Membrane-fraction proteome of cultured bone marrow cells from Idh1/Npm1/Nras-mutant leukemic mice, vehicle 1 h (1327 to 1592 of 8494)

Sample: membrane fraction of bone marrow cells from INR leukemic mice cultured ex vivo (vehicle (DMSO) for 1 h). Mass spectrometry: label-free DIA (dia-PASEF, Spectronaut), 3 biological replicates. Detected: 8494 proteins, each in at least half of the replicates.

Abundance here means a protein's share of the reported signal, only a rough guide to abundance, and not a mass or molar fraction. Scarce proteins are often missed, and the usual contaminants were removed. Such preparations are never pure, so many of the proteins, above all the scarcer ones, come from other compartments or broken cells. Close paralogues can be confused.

| rank | gene name | protein name | amount (%) |
| --- | --- | --- | --- |
| 1327 | Eif5b | Eukaryotic translation initiation factor 5B | 0.015 |
| 1328 | Ranbp2 | E3 SUMO-protein ligase RanBP2 | 0.015 |
| 1329 | Armc1 | Armadillo repeat-containing protein 1 | 0.015 |
| 1330 | Rhot1 | Mitochondrial Rho GTPase 1 | 0.015 |
| 1331 | Mapre1 | Microtubule-associated protein RP/EB family member 1 | 0.015 |
| 1332 | Ppt1 | Palmitoyl-protein thioesterase 1 | 0.014 |
| 1333 | Plbd2 | Putative phospholipase B-like 2 | 0.014 |
| 1334 | Otulinl | Inactive ubiquitin thioesterase OTULINL | 0.014 |
| 1335 | Ptcd3 | Small ribosomal subunit protein mS39 | 0.014 |
| 1336 | Chmp4b | Charged multivesicular body protein 4b | 0.014 |
| 1337 | Nup98 | Nuclear pore complex protein Nup98-Nup96 | 0.014 |
| 1338 | Hacd3 | Very-long-chain (3R)-3-hydroxyacyl-CoA dehydratase 3 | 0.014 |
| 1339 | Manba | Beta-mannosidase | 0.014 |
| 1340 | Cdk5rap3 | CDK5 regulatory subunit-associated protein 3 | 0.014 |
| 1341 | Pigt | GPI-anchor transamidase component PIGT | 0.014 |
| 1342 | Chtop | Chromatin target of PRMT1 protein | 0.014 |
| 1343 | Ppp2cb | Serine/threonine-protein phosphatase 2A catalytic subunit beta isoform | 0.014 |
| 1344 | Rsl1d1 | Ribosomal L1 domain-containing protein 1 | 0.014 |
| 1345 | Rps29 | Small ribosomal subunit protein uS14 | 0.014 |
| 1346 | Pla2g15 | Lysosomal phospholipase A and acyltransferase | 0.014 |
| 1347 | Pglyrp1 | Peptidoglycan recognition protein 1 | 0.014 |
| 1348 | Psma2 | Proteasome subunit alpha type-2 | 0.014 |
| 1349 | Rasa4 | Ras GTPase-activating protein 4 | 0.014 |
| 1350 | Coro1b | Coronin-1B | 0.014 |
| 1351 | Tmem254 | Transmembrane protein 254 | 0.014 |
| 1352 | Pcbd2 | Pterin-4-alpha-carbinolamine dehydratase 2 | 0.014 |
| 1353 | Txn2 | Thioredoxin, mitochondrial | 0.014 |
| 1354 | Grk2 | Beta-adrenergic receptor kinase 1 | 0.014 |
| 1355 | Hk3 | Hexokinase-3 | 0.014 |
| 1356 | Rae1 | mRNA export factor | 0.014 |
| 1357 | Ctbp1 | C-terminal-binding protein 1 | 0.014 |
| 1358 | Arl1 | ADP-ribosylation factor-like protein 1 | 0.014 |
| 1359 | Uso1 | General vesicular transport factor p115 | 0.014 |
| 1360 | Samm50 | Sorting and assembly machinery component 50 homolog | 0.014 |
| 1361 | Timm23 | Mitochondrial import inner membrane translocase subunit Tim23 | 0.014 |
| 1362 | Pdk3 | [Pyruvate dehydrogenase (acetyl-transferring)] kinase isozyme 3, mitochondrial | 0.014 |
| 1363 | Upf1 | Regulator of nonsense transcripts 1 | 0.014 |
| 1364 | Slc2a1 | Solute carrier family 2, facilitated glucose transporter member 1 | 0.014 |
| 1365 | Ptprj | Receptor-type tyrosine-protein phosphatase eta | 0.014 |
| 1366 | Pitpna | Phosphatidylinositol transfer protein alpha isoform | 0.014 |
| 1367 | Lrp8 | Low-density lipoprotein receptor-related protein 8 | 0.014 |
| 1368 | Cdc5l | Cell division cycle 5-like protein | 0.014 |
| 1369 | Myl1 | Myosin light chain 1/3, skeletal muscle isoform | 0.014 |
| 1370 | Nup54 | Nuclear pore complex protein Nup54 | 0.014 |
| 1371 | Dnaja2 | DnaJ homolog subfamily A member 2 | 0.014 |
| 1372 | Mpc1 | Mitochondrial pyruvate carrier 1 | 0.014 |
| 1373 | Fdft1 | Squalene synthase | 0.014 |
| 1374 | Gng2 | Guanine nucleotide-binding protein G(I)/G(S)/G(O) subunit gamma-2 | 0.014 |
| 1375 | Psmg2 | Proteasome assembly chaperone 2 | 0.014 |
| 1376 | Fam162a | Protein FAM162A | 0.014 |
| 1377 | Mrps16 | Small ribosomal subunit protein bS16m | 0.014 |
| 1378 | Zyx | Zyxin | 0.014 |
| 1379 | Cd34 | Hematopoietic progenitor cell antigen CD34 | 0.014 |
| 1380 | Cd300a | CMRF35-like molecule 8 | 0.014 |
| 1381 | Apbb1ip | Amyloid beta A4 precursor protein-binding family B member 1-interacting protein | 0.014 |
| 1382 | Mrps26 | Small ribosomal subunit protein mS26 | 0.014 |
| 1383 | Srsf9 | Serine/arginine-rich splicing factor 9 | 0.014 |
| 1384 | Glmp | Glycosylated lysosomal membrane protein | 0.014 |
| 1385 | Gars1 | Glycine--tRNA ligase | 0.014 |
| 1386 | Mavs | Mitochondrial antiviral-signaling protein | 0.014 |
| 1387 | Mob1b | MOB kinase activator 1B | 0.014 |
| 1388 | Capns1 | Calpain small subunit 1 | 0.014 |
| 1389 | Nudt19 | Acyl-coenzyme A diphosphatase NUDT19 | 0.014 |
| 1390 | Fdps | Farnesyl pyrophosphate synthase | 0.014 |
| 1391 | Pum3 | Pumilio homolog 3 | 0.014 |
| 1392 | Ndufaf2 | NADH dehydrogenase [ubiquinone] 1 alpha subcomplex assembly factor 2 | 0.014 |
| 1393 | Psmb8 | Proteasome subunit beta type-8 | 0.014 |
| 1394 | Srl | Sarcalumenin | 0.014 |
| 1395 | Arap1 | Arf-GAP with Rho-GAP domain, ANK repeat and PH domain-containing protein 1 | 0.014 |
| 1396 | Hnrnpll | Heterogeneous nuclear ribonucleoprotein L-like | 0.014 |
| 1397 | Ube2d3 | Ubiquitin-conjugating enzyme E2 D3 | 0.014 |
| 1398 | Pdpr | Pyruvate dehydrogenase phosphatase regulatory subunit, mitochondrial | 0.014 |
| 1399 | Cast | Calpastatin | 0.014 |
| 1400 | Plpbp | Pyridoxal phosphate homeostasis protein | 0.013 |
| 1401 | Slc39a7 | Zinc transporter SLC39A7 | 0.013 |
| 1402 | Hmgcr | 3-hydroxy-3-methylglutaryl-coenzyme A reductase | 0.013 |
| 1403 | Tmem214 | Transmembrane protein 214 | 0.013 |
| 1404 | Ap1g1 | AP-1 complex subunit gamma-1 | 0.013 |
| 1405 | Pak2 | Serine/threonine-protein kinase PAK 2 | 0.013 |
| 1406 | Ifi30 | Gamma-interferon-inducible lysosomal thiol reductase | 0.013 |
| 1407 | Psmb4 | Proteasome subunit beta type-4 | 0.013 |
| 1408 | Eif3m | Eukaryotic translation initiation factor 3 subunit M | 0.013 |
| 1409 | Fdx1 | Adrenodoxin, mitochondrial | 0.013 |
| 1410 | Arfgap2 | ADP-ribosylation factor GTPase-activating protein 2 | 0.013 |
| 1411 | Plin3 | Perilipin-3 | 0.013 |
| 1412 | Creb1 | Cyclic AMP-responsive element-binding protein 1 | 0.013 |
| 1413 | Dut | Deoxyuridine 5'-triphosphate nucleotidohydrolase | 0.013 |
| 1414 | Cds2 | Phosphatidate cytidylyltransferase 2 | 0.013 |
| 1415 | Adgre1 | Adhesion G protein-coupled receptor E1 | 0.013 |
| 1416 | Ckb | Creatine kinase B-type | 0.013 |
| 1417 | Mrps22 | Small ribosomal subunit protein mS22 | 0.013 |
| 1418 | Pi4k2a | Phosphatidylinositol 4-kinase type 2-alpha | 0.013 |
| 1419 | Pld3 | 5'-3' exonuclease PLD3 | 0.013 |
| 1420 | Stk24 | Serine/threonine-protein kinase 24 | 0.013 |
| 1421 | Eci2 | Enoyl-CoA delta isomerase 2 | 0.013 |
| 1422 | Lrrc25 | Leucine-rich repeat-containing protein 25 | 0.013 |
| 1423 | Nln | Neurolysin, mitochondrial | 0.013 |
| 1424 | Yipf5 | Protein YIPF5 | 0.013 |
| 1425 | Gpd1l | Glycerol-3-phosphate dehydrogenase 1-like protein | 0.013 |
| 1426 | Gvin1 | Interferon-induced very large GTPase 1 | 0.013 |
| 1427 | Lig1 | DNA ligase 1 | 0.013 |
| 1428 | Tgfbi | Transforming growth factor-beta-induced protein ig-h3 | 0.013 |
| 1429 | Rtcb | RNA-splicing ligase RtcB homolog | 0.013 |
| 1430 | Dbnl | Drebrin-like protein | 0.013 |
| 1431 | Bola1 | BolA-like protein 1 | 0.013 |
| 1432 | Slc7a1 | High affinity cationic amino acid transporter 1 | 0.013 |
| 1433 | Ndufaf3 | NADH dehydrogenase [ubiquinone] 1 alpha subcomplex assembly factor 3 | 0.013 |
| 1434 | Nop2 | 28S rRNA (cytosine-C(5))-methyltransferase | 0.013 |
| 1435 | Vti1b | Vesicle transport through interaction with t-SNAREs homolog 1B | 0.013 |
| 1436 | Ctnnbl1 | Beta-catenin-like protein 1 | 0.013 |
| 1437 | Gosr2 | Golgi SNAP receptor complex member 2 | 0.013 |
| 1438 | Xdh | Xanthine dehydrogenase/oxidase | 0.013 |
| 1439 | Esyt2 | Extended synaptotagmin-2 | 0.013 |
| 1440 | Tnnc2 | Troponin C, skeletal muscle | 0.013 |
| 1441 | Dnajc11 | DnaJ homolog subfamily C member 11 | 0.013 |
| 1442 | Cstf2 | Cleavage stimulation factor subunit 2 | 0.013 |
| 1443 | Atp6v1c1 | V-type proton ATPase subunit C 1 | 0.013 |
| 1444 | Slc35b2 | Adenosine 3'-phospho 5'-phosphosulfate transporter 1 | 0.013 |
| 1445 | Slc12a9 | Solute carrier family 12 member 9 | 0.013 |
| 1446 | Pip4k2a | Phosphatidylinositol 5-phosphate 4-kinase type-2 alpha | 0.013 |
| 1447 | Eif3f | Eukaryotic translation initiation factor 3 subunit F | 0.013 |
| 1448 | Cstb | Cystatin-B | 0.013 |
| 1449 | Cand1 | Cullin-associated NEDD8-dissociated protein 1 | 0.013 |
| 1450 | Sri | Sorcin | 0.013 |
| 1451 | Bin1 | Myc box-dependent-interacting protein 1 | 0.013 |
| 1452 | Tamm41 | Phosphatidate cytidylyltransferase, mitochondrial | 0.013 |
| 1453 | Slc6a6 | Sodium- and chloride-dependent taurine transporter | 0.013 |
| 1454 | Wasf2 | Actin-binding protein WASF2 | 0.013 |
| 1455 | Cyfip1 | Cytoplasmic FMR1-interacting protein 1 | 0.013 |
| 1456 | Inpp5k | Inositol polyphosphate 5-phosphatase K | 0.013 |
| 1457 | Dpm3 | Dolichol-phosphate mannosyltransferase subunit 3 | 0.013 |
| 1458 | Il16 | Pro-interleukin-16 | 0.013 |
| 1459 | Pgam5 | Serine/threonine-protein phosphatase PGAM5, mitochondrial | 0.013 |
| 1460 | Mia3 | Transport and Golgi organization protein 1 homolog | 0.013 |
| 1461 | Litaf | Lipopolysaccharide-induced tumor necrosis factor-alpha factor homolog | 0.013 |
| 1462 | Trabd | TraB domain-containing protein | 0.013 |
| 1463 | Gart | Trifunctional purine biosynthetic protein adenosine-3 | 0.013 |
| 1464 | Sugt1 | Protein SGT1 homolog | 0.013 |
| 1465 | Yif1b | Protein YIF1B | 0.013 |
| 1466 | Cct5 | T-complex protein 1 subunit epsilon | 0.013 |
| 1467 | Hba | Hemoglobin subunit alpha | 0.013 |
| 1468 | Emc4 | ER membrane protein complex subunit 4 | 0.013 |
| 1469 | Os9 | Protein OS-9 | 0.013 |
| 1470 | Nup155 | Nuclear pore complex protein Nup155 | 0.013 |
| 1471 | Psme3 | Proteasome activator complex subunit 3 | 0.013 |
| 1472 | Gpaa1 | GPI-anchor transamidase component GPAA1 | 0.013 |
| 1473 | Tmem205 | Transmembrane protein 205 | 0.013 |
| 1474 | Vwa8 | von Willebrand factor A domain-containing protein 8 | 0.012 |
| 1475 | Rps26 | Small ribosomal subunit protein eS26 | 0.012 |
| 1476 | Cpox | Oxygen-dependent coproporphyrinogen-III oxidase, mitochondrial | 0.012 |
| 1477 | Emc8 | ER membrane protein complex subunit 8 | 0.012 |
| 1478 | Ywhaq | 14-3-3 protein theta | 0.012 |
| 1479 | Snrpc | U1 small nuclear ribonucleoprotein C | 0.012 |
| 1480 | Hspa13 | Heat shock 70 kDa protein 13 | 0.012 |
| 1481 | Smarca4 | SWI/SNF-related matrix-associated actin-dependent regulator of chromatin subfamily A member 4 | 0.012 |
| 1482 | Myo1f | Unconventional myosin-If | 0.012 |
| 1483 | Spryd4 | SPRY domain-containing protein 4 | 0.012 |
| 1484 | Rexo2 | Oligoribonuclease, mitochondrial | 0.012 |
| 1485 | Coq8b | Atypical kinase COQ8B, mitochondrial | 0.012 |
| 1486 | Aaas | Aladin | 0.012 |
| 1487 | Alg2 | Alpha-1,3/1,6-mannosyltransferase ALG2 | 0.012 |
| 1488 | Scarb1 | Scavenger receptor class B member 1 | 0.012 |
| 1489 | Dnpep | Aspartyl aminopeptidase | 0.012 |
| 1490 | Igtp | Immunity-related GTPase family M protein 3 | 0.012 |
| 1491 | Irag2 | Inositol 1,4,5-triphosphate receptor associated 2 | 0.012 |
| 1492 | Emc3 | ER membrane protein complex subunit 3 | 0.012 |
| 1493 | Mrpl50 | Large ribosomal subunit protein mL50 | 0.012 |
| 1494 | Arl8a | ADP-ribosylation factor-like protein 8A | 0.012 |
| 1495 | Afg3l2 | Mitochondrial inner membrane m-AAA protease component AFG3L2 | 0.012 |
| 1496 | Ep300 | Histone acetyltransferase p300 | 0.012 |
| 1497 | Srp68 | Signal recognition particle subunit SRP68 | 0.012 |
| 1498 | Hsdl2 | Hydroxysteroid dehydrogenase-like protein 2 | 0.012 |
| 1499 | Fcgr2 | Low affinity immunoglobulin gamma Fc region receptor II | 0.012 |
| 1500 | Niban2 | Protein Niban 2 | 0.012 |
| 1501 | Snx2 | Sorting nexin-2 | 0.012 |
| 1502 | Psmd11 | 26S proteasome non-ATPase regulatory subunit 11 | 0.012 |
| 1503 | Padi2 | Protein-arginine deiminase type-2 | 0.012 |
| 1504 | Pnpt1 | Polyribonucleotide nucleotidyltransferase 1, mitochondrial | 0.012 |
| 1505 | Rprd1b | Regulation of nuclear pre-mRNA domain-containing protein 1B | 0.012 |
| 1506 | Elovl1 | Very long chain fatty acid elongase 1 | 0.012 |
| 1507 | Rbm25 | RNA-binding protein 25 | 0.012 |
| 1508 | Lrp1 | Prolow-density lipoprotein receptor-related protein 1 | 0.012 |
| 1509 | Trappc2l | Trafficking protein particle complex subunit 2-like protein | 0.012 |
| 1510 | Man1a1 | Mannosyl-oligosaccharide 1,2-alpha-mannosidase IA | 0.012 |
| 1511 | Ist1 | IST1 homolog | 0.012 |
| 1512 | Luc7l2 | Putative RNA-binding protein Luc7-like 2 | 0.012 |
| 1513 | Inf2 | Inverted formin-2 | 0.012 |
| 1514 | Acin1 | Apoptotic chromatin condensation inducer in the nucleus | 0.012 |
| 1515 | Scamp1 | Secretory carrier-associated membrane protein 1 | 0.012 |
| 1516 | Slirp | SRA stem-loop-interacting RNA-binding protein, mitochondrial | 0.012 |
| 1517 | Rap1gds1 | Rap1 GTPase-GDP dissociation stimulator 1 | 0.012 |
| 1518 | Clybl | Citramalyl-CoA lyase, mitochondrial | 0.012 |
| 1519 | Tmed3 | Transmembrane emp24 domain-containing protein 3 | 0.012 |
| 1520 | Ufc1 | Ubiquitin-fold modifier-conjugating enzyme 1 | 0.012 |
| 1521 | Csgalnact2 | Chondroitin sulfate N-acetylgalactosaminyltransferase 2 | 0.012 |
| 1522 | Trmt112 | Multifunctional methyltransferase subunit TRM112-like protein | 0.012 |
| 1523 | Dhrs7b | Dehydrogenase/reductase SDR family member 7B | 0.012 |
| 1524 | Comt | Catechol O-methyltransferase | 0.012 |
| 1525 | Anxa7 | Annexin A7 | 0.012 |
| 1526 | Nckap1l | Nck-associated protein 1-like | 0.012 |
| 1527 | Vps4b | Vacuolar protein sorting-associated protein 4B | 0.012 |
| 1528 | Cmc2 | COX assembly mitochondrial protein 2 homolog | 0.012 |
| 1529 | Tmem11 | Transmembrane protein 11, mitochondrial | 0.012 |
| 1530 | Nop10 | H/ACA ribonucleoprotein complex subunit 3 | 0.012 |
| 1531 | Coq9 | Ubiquinone biosynthesis protein COQ9, mitochondrial | 0.012 |
| 1532 | Ifi204 | Interferon-activable protein 204 | 0.012 |
| 1533 | Galnt2 | Polypeptide N-acetylgalactosaminyltransferase 2 | 0.012 |
| 1534 | Oas1a | 2'-5'-oligoadenylate synthase 1A | 0.012 |
| 1535 | Evi2b | Protein EVI2B | 0.012 |
| 1536 | Nmral1 | NmrA-like family domain-containing protein 1 | 0.012 |
| 1537 | Pcnp | PEST proteolytic signal-containing nuclear protein | 0.012 |
| 1538 | Timm17b | Mitochondrial import inner membrane translocase subunit Tim17-B | 0.012 |
| 1539 | Ripk3 | Receptor-interacting serine/threonine-protein kinase 3 | 0.012 |
| 1540 | Nlrx1 | NLR family member X1 | 0.012 |
| 1541 | Chp1 | Calcineurin B homologous protein 1 | 0.012 |
| 1542 | Sap18 | Histone deacetylase complex subunit SAP18 | 0.012 |
| 1543 | Ccar1 | Cell division cycle and apoptosis regulator protein 1 | 0.012 |
| 1544 | Nudc | Nuclear migration protein nudC | 0.012 |
| 1545 | Prpf6 | Pre-mRNA-processing factor 6 | 0.012 |
| 1546 | Fxr1 | RNA-binding protein FXR1 | 0.012 |
| 1547 | Ms4a6c | Membrane-spanning 4-domains subfamily A member 6C | 0.012 |
| 1548 | Eps15l1 | Epidermal growth factor receptor substrate 15-like 1 | 0.012 |
| 1549 | Mob4 | MOB-like protein phocein | 0.012 |
| 1550 | Slc30a7 | Zinc transporter 7 | 0.012 |
| 1551 | Syk | Tyrosine-protein kinase SYK | 0.012 |
| 1552 | Cdc37 | Hsp90 co-chaperone Cdc37 | 0.012 |
| 1553 | Tgfb1 | Transforming growth factor beta-1 proprotein | 0.012 |
| 1554 | Ubr1 | E3 ubiquitin-protein ligase UBR1 | 0.012 |
| 1555 | Itga1 | Integrin alpha-1 | 0.012 |
| 1556 | Tmem14c | Transmembrane protein 14C | 0.012 |
| 1557 | Srpra | Signal recognition particle receptor subunit alpha | 0.012 |
| 1558 | Thoc2 | THO complex subunit 2 | 0.012 |
| 1559 | Eif6 | Eukaryotic translation initiation factor 6 | 0.012 |
| 1560 | Exoc3 | Exocyst complex component 3 | 0.012 |
| 1561 | H2ac20/Hist2h2aa1 | Histone H2A type 2-C | 0.012 |
| 1562 | Vmp1 | Vacuole membrane protein 1 | 0.012 |
| 1563 | Sh3gl1 | Endophilin-A2 | 0.012 |
| 1564 | Lamtor2 | Ragulator complex protein LAMTOR2 | 0.011 |
| 1565 | Snw1 | SNW domain-containing protein 1 | 0.011 |
| 1566 | Sh3kbp1 | SH3 domain-containing kinase-binding protein 1 | 0.011 |
| 1567 | Nipsnap1 | Protein NipSnap homolog 1 | 0.011 |
| 1568 | Hsd17b8 | (3R)-3-hydroxyacyl-CoA dehydrogenase | 0.011 |
| 1569 | Poldip3 | Polymerase delta-interacting protein 3 | 0.011 |
| 1570 | Mrpl23 | Large ribosomal subunit protein uL23m | 0.011 |
| 1571 | Rbm12 | RNA-binding protein 12 | 0.011 |
| 1572 | Cirbp | Cold-inducible RNA-binding protein | 0.011 |
| 1573 | Rbm8a | RNA-binding protein 8A | 0.011 |
| 1574 | Psmb10 | Proteasome subunit beta type-10 | 0.011 |
| 1575 | Ptp4a2 | Protein tyrosine phosphatase type IVA 2 | 0.011 |
| 1576 | Stx4 | Syntaxin-4 | 0.011 |
| 1577 | Mthfd1 | C-1-tetrahydrofolate synthase, cytoplasmic | 0.011 |
| 1578 | Slc16a1 | Monocarboxylate transporter 1 | 0.011 |
| 1579 | Golga5 | Golgin subfamily A member 5 | 0.011 |
| 1580 | Pycard | Apoptosis-associated speck-like protein containing a CARD | 0.011 |
| 1581 | Plscr3 | Phospholipid scramblase 3 | 0.011 |
| 1582 | Mat2a | S-adenosylmethionine synthase isoform type-2 | 0.011 |
| 1583 | Ttr | Transthyretin | 0.011 |
| 1584 | H2-DMb1 | Class II histocompatibility antigen, M beta 1 chain | 0.011 |
| 1585 | Sin3a | Paired amphipathic helix protein Sin3a | 0.011 |
| 1586 | Cers6 | Ceramide synthase 6 | 0.011 |
| 1587 | Napg | Gamma-soluble NSF attachment protein | 0.011 |
| 1588 | Lactb | Serine beta-lactamase-like protein LACTB, mitochondrial | 0.011 |
| 1589 | Synj2bp | Synaptojanin-2-binding protein | 0.011 |
| 1590 | Golga7 | Golgin subfamily A member 7 | 0.011 |
| 1591 | Slpi | Antileukoproteinase | 0.011 |
| 1592 | Hsd3b7 | 3 beta-hydroxysteroid dehydrogenase type 7 | 0.011 |